Plasma metabolites of A/J mice during acute Plasmodium chabaudi infection (rows 1–339 of 678)

Plasma was drawn from female A/J mice culled on different days after infection with the blood-stage rodent malaria parasite Plasmodium chabaudi, and these days are combined here. A/J is a classical inbred laboratory strain and one of eight diverse strains compared for how they respond to malaria. Infection destroys red blood cells and provokes a systemic inflammatory response.

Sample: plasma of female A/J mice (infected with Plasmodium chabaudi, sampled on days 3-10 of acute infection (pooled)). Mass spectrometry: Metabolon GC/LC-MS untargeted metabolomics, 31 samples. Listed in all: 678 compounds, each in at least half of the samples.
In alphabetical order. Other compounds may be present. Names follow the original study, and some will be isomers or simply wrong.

  1,2,3-Benzenetriol sulfate: seen in 16 of 31
  1,5-Anhydroglucitol
  1-Carboxyethylisoleucine: seen in 30 of 31
  1-Carboxyethylleucine
  1-Carboxyethylphenylalanine
  1-Carboxyethyltyrosine: seen in 30 of 31
  1-Carboxyethylvaline
  1-Methyl-4-imidazoleacetic acid
  1-Methyl-5-imidazoleacetic acid
  1-Methyladenosine
  1-Methylhistamine
  1-Methylhistidine
  1-Methylinosine: seen in 17 of 31
  1-Methylnicotinamide: seen in 29 of 31
  1-Pyrroline-5-carboxylic acid: seen in 23 of 31
  1-Ribosylimidazoleacetic acid (tentative)
  12,13-DiHOME
  12-HEPE
  12-HETE
  13-HODE or 9-HODE
  14-HDoHE or 17-HDoHE
  16-Hydroxypalmitic acid
  18-Methylnonadecanoic acid: seen in 20 of 31
  2'-Deoxycytidine
  2'-Deoxyuridine
  2'-O-Methylcytidine
  2'-O-Methyluridine
  2,3-Dihydroxy-5-methylthio-4-pentenoic acid (tentative)
  2,3-Dihydroxyisovaleric acid: seen in 25 of 31
  2,6-Dihydroxybenzoic acid
  2,8-Quinolinediol sulfate: seen in 19 of 31
  2-(4-Hydroxyphenyl)propionic acid: seen in 20 of 31
  2-Aminoadipic acid
  2-Aminoheptanoic acid
  2-Aminooctanoic acid
  2-Aminophenol sulfate: seen in 26 of 31
  2-Butenoylglycine
  2-Hydroxy-3-methylvaleric acid
  2-Hydroxyadipic acid
  2-Hydroxybutyric acid or 2-Hydroxyisobutyric acid
  2-Hydroxydecanoic acid
  2-Hydroxyglutaric acid
  2-Hydroxyisocaproic acid: seen in 30 of 31
  2-Hydroxyisovaleric acid
  2-Hydroxylauric acid: seen in 30 of 31
  2-Hydroxyoctanoic acid
  2-Hydroxypalmitic acid
  2-Hydroxyphenylacetic acid: seen in 30 of 31
  2-Hydroxystearic acid: seen in 30 of 31
  2-Isopropylmalic acid: seen in 26 of 31
  2-Methylbutyrylglycine
  2-Oxindole-3-acetic acid: seen in 17 of 31
  2-Oxoadipic acid
  2-Oxoarginine (tentative)
  2-Oxoglutaric acid
  2S,3R-Dihydroxybutyric acid: seen in 29 of 31
  3,4-Dihydroxybutyric acid
  3-(3-Hydroxyphenyl)propionic acid: seen in 21 of 31
  3-(3-Hydroxyphenyl)propionic acid sulfate
  3-(4-Hydroxyphenyl)lactic acid
  3-(4-Hydroxyphenyl)propionic acid: seen in 24 of 31
  3-Hydroxy-2-ethylpropionic acid
  3-Hydroxy-3-methylglutaric acid
  3-Hydroxyadipic acid (tentative)
  3-Hydroxybutyric acid: seen in 30 of 31
  3-Hydroxydecanoic acid
  3-Hydroxydodecanoic acid
  3-Hydroxyhexanoic acid
  3-Hydroxyhexanoylcarnitine: seen in 30 of 31
  3-Hydroxyisobutyric acid: seen in 16 of 31
  3-Hydroxyisovaleric acid
  3-Hydroxyoctanoic acid
  3-Hydroxyoleic acid (tentative)
  3-Hydroxypropylmercapturic acid
  3-Hydroxysebacic acid
  3-Hydroxystearic acid: seen in 27 of 31
  3-Hydroxytetradecanoic acid
  3-Methoxytyrosine: seen in 27 of 31
  3-Methyl-2-oxobutanoic acid
  3-Methyl-2-oxopentanoic acid
  3-Methyladipic acid: seen in 24 of 31
  3-Methylcrotonylglycine
  3-Methylglutaconic acid
  3-Methylhistidine
  3-Phosphoglyceric acid
  3-Ureidoisobutyric acid
  3-Ureidopropionic acid
  4-Acetamidobutanoic acid
  4-Allylphenol sulfate: seen in 25 of 31
  4-Guanidinobutanoic acid: seen in 30 of 31
  4-Hydroxybenzaldehyde: seen in 19 of 31
  4-Hydroxybutyric acid: seen in 28 of 31
  4-Hydroxycinnamic acid: seen in 17 of 31
  4-Hydroxycinnamic acid sulfate: seen in 19 of 31
  4-Hydroxyhippuric acid: seen in 30 of 31
  4-Hydroxyphenylacetic acid: seen in 30 of 31
  4-Hydroxyphenylacetic acid sulfate
  4-Hydroxyphenylpyruvic acid
  4-Methyl-2-oxopentanoic acid
  4-Methylcatechol sulfate: seen in 28 of 31
  4-Methylhexanoylglycine
  4-Pyridoxic acid
  4-Vinylphenol sulfate: seen in 25 of 31
  5'-Methylthioadenosine
  5,6-Dihydrouracil: seen in 18 of 31
  5,6-Dihydrouridine
  5-Hydroxyhexanoic acid
  5-Hydroxyindoleacetic acid
  5-Hydroxylysine
  5-Methyl-2'-deoxycytidine
  5-Methylcytidine: seen in 30 of 31
  5-Methyluridine
  6-Hydroxyindole sulfate: seen in 29 of 31
  6-Oxopiperidine-2-carboxylic acid: seen in 30 of 31
  7-Ketodeoxycholic acid
  7-Methylguanine
  7alpha-Hydroxy-3-oxo-4-cholestenoic acid
  9,10-DiHOME
  Adenosine: seen in 28 of 31
  Adipic acid
  ADMA or SDMA
  ADP-ribose: seen in 25 of 31
  Alanine
  Allantoin
  alpha-Ketoglutaramate (tentative): seen in 30 of 31
  alpha-Tocopherol
  AMP
  Anserine
  Arabinose: seen in 20 of 31
  Arabitol or Xylitol
  Arabonic acid or Xylonic acid
  Arachidonic acid
  Arginine
  Argininic acid (tentative): seen in 25 of 31
  Asparagine
  Aspartic acid
  Azelaic acid: seen in 30 of 31
  Benzoic acid
  beta-Muricholic acid
  beta-Sitosterol
  Betaine
  Bilirubin: seen in 27 of 31
  Bilirubin (tentative)
  Biliverdin
  Biopterin
  Butyrylglycine
  C-Glycosyltryptophan
  Caffeic acid sulfate: seen in 26 of 31
  cAMP
  Campesterol
  CAR 10:0
  CAR 10:1
  CAR 12:0
  CAR 12:1
  CAR 14:0
  CAR 14:1 (tentative)
  CAR 15:0 (tentative)
  CAR 16:0
  CAR 16:0;OH
  CAR 16:1 (tentative)
  CAR 17:0 (tentative)
  CAR 18:0
  CAR 18:0;DC (tentative): seen in 24 of 31
  CAR 18:1
  CAR 18:1;DC (tentative)
  CAR 18:1;OH
  CAR 18:2 (tentative): seen in 30 of 31
  CAR 18:3 (tentative)
  CAR 20:0 (tentative): seen in 30 of 31
  CAR 20:1 (tentative)
  CAR 20:2 (tentative)
  CAR 20:3 (tentative)
  CAR 20:4
  CAR 22:0 (tentative)
  CAR 22:1 (tentative): seen in 21 of 31
  CAR 22:6 (tentative)
  CAR 24:0 (tentative)
  CAR 24:1 (tentative): seen in 28 of 31
  CAR 2:0
  CAR 3:0
  CAR 3:0;DC
  CAR 4:0
  CAR 4:0;OH
  CAR 5:0
  CAR 5:0;DC: seen in 25 of 31
  CAR 6:0
  CAR 6:0;DC
  CAR 6:0;OH
  CAR 8:0
  CAR 8:0;DC
  Carboxyethyl-GABA: seen in 29 of 31
  Carnitine
  Carnosine
  Carotene diol: seen in 28 of 31
  Catechol sulfate
  Cer 17:1;O2/16:0 (tentative): seen in 26 of 31
  Cer 18:0;O2/16:0
  Cer 18:1;O2/16:0
  Cer 18:1;O2/17:0 (tentative): seen in 17 of 31
  Cer 18:1;O2/18:0 (tentative)
  Cer 18:1;O2/24:2 (tentative)
  Cer 18:2;O2/22:0 (tentative): seen in 27 of 31
  Cer 38:1;O2 (tentative)
  Cer 40:2;O2 (tentative): seen in 27 of 31
  Cholest-4-en-3-one
  Cholesterol
  Cholic acid
  Choline
  Citric acid
  Citrulline
  CMPF (tentative)
  Corticosterone
  Creatine
  Creatinine
  Cystathionine: seen in 26 of 31
  Cysteine
  Cysteine-glutathione disulfide
  Cystine: seen in 30 of 31
  Cytidine
  Cytosine: seen in 29 of 31
  Daidzein sulfate: seen in 22 of 31
  Deoxycarnitine
  Deoxycholic acid
  DG 14:0_18:1 or DG 16:0_16:1 (tentative): seen in 26 of 31
  DG 16:0_18:1 (tentative)
  DG 16:0_18:2 (tentative)
  DG 16:0_18:3 (tentative): seen in 28 of 31
  DG 16:0_20:4 (tentative)
  DG 16:1_18:2 (tentative)
  DG 16:1_18:2 or DG 16:0_18:3 (tentative)
  DG 16:1_20:4 (tentative)
  DG 18:0/20:4 (tentative)
  DG 18:0_18:2 (tentative): seen in 25 of 31
  DG 18:1_18:1 (tentative)
  DG 18:1_18:2
  DG 18:1_20:4 (tentative)
  DG 18:2_18:2 (tentative)
  DG 18:2_18:3 (tentative)
  DG 18:2_20:4 (tentative)
  DG 18:2_22:6 (tentative)
  DHA
  Dihydrobiopterin
  Dihydroorotic acid
  Dihydrothymine: seen in 30 of 31
  Dimethyl sulfone: seen in 23 of 31
  Dimethylglycine
  Docosanedioic acid: seen in 30 of 31
  Dodecanedioic acid
  Eicosanedioic acid
  EPA
  Equol sulfate: seen in 30 of 31
  Ergothioneine
  Erythritol: seen in 16 of 31
  Erythronic acid (tentative)
  Ethylmalonic acid
  FA 10:0
  FA 10:1 (tentative)
  FA 11:1
  FA 12:0
  FA 12:1: seen in 21 of 31
  FA 12:2 (tentative)
  FA 14:1
  FA 14:2 (tentative)
  FA 16:1;DC (tentative)
  FA 16:2
  FA 17:0
  FA 17:1
  FA 18:3
  FA 19:0
  FA 19:1
  FA 20:0
  FA 20:1
  FA 20:2
  FA 20:3
  FA 22:1
  FA 22:2
  FA 22:3: seen in 25 of 31
  FA 22:3 (tentative): seen in 23 of 31
  FA 22:4
  FA 22:5
  FA 24:6
  FA 6:0
  FA 7:1;DC (tentative): seen in 29 of 31
  FA 8:0
  FAD
  Ferulic acid 4-sulfate: seen in 24 of 31
  Formiminoglutamic acid
  Fructose: seen in 30 of 31
  Fumaric acid
  Galactonic acid
  gamma-Glutamyl-epsilon-lysine: seen in 22 of 31
  gamma-Glutamylalanine: seen in 19 of 31
  gamma-Glutamylcitrulline (tentative)
  gamma-Glutamylglutamic acid
  gamma-Glutamylglutamine
  gamma-Glutamylglycine
  gamma-Glutamylhistidine: seen in 30 of 31
  gamma-Glutamylisoleucine (tentative)
  gamma-Glutamylleucine
  gamma-Glutamyllysine
  gamma-Glutamylmethionine
  gamma-Glutamylphenylalanine
  gamma-Glutamylthreonine
  gamma-Glutamyltryptophan
  gamma-Glutamyltyrosine
  gamma-Glutamylvaline
  gamma-Tocopherol or beta-Tocopherol
  Genistein sulfate (tentative): seen in 22 of 31
  Gentisic acid: seen in 18 of 31
  Gluconic acid
  Glucose
  Glucuronic acid
  Glutamic acid
  Glutamine
  Glutaric acid
  Glutathione disulfide
  Glyceric acid
  Glycerol
  Glycerol 3-phosphate
  Glycerophosphocholine
  Glycerophosphoethanolamine
  Glycerophosphoglycerol
  Glycine
  Glycitein sulfate: seen in 16 of 31
  Glycolic acid: seen in 29 of 31
  Guaiacol sulfate: seen in 22 of 31
  Guanidoacetic acid
  Guanosine: seen in 23 of 31
  Gulonic acid (tentative)
  Heme
  Hercynine (tentative): seen in 26 of 31
  Hexadecanedioic acid
  Hexanoylglycine
  HexCer 18:1;O2/16:0
  HexCer 18:1;O2/18:0
  HexCer 18:1;O2/24:1 (tentative)
  HexCer 38:1;O2 (tentative)
  HexCer 41:2;O2 (tentative): seen in 21 of 31
  Histamine

Heme and biliverdin appear alongside itaconic acid and kynurenine, which fits red-cell destruction and immune activation. Isoflavone conjugates such as genistein sulfate and equol sulfate reflect the soy-containing diet. Samples from several days of infection are pooled, so the list mixes early and peak disease.